== At1g60970 – Coatomer subunit zeta-1 in Arabidopsis thaliana ==

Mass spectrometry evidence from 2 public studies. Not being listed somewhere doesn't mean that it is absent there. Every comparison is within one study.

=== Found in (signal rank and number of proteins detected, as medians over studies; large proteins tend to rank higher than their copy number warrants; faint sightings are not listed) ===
seed; rank 3200 of 7800 (1 study)

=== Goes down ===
72 h white light vs 0 h (etiolated), in whole seedlings of Arabidopsis thaliana Col-0 grown 3 days in the dark: 2.8-fold (n=3)
96 h white light vs 0 h (etiolated), in whole seedlings of Arabidopsis thaliana Col-0 grown 3 days in the dark: 6.1-fold (n=3)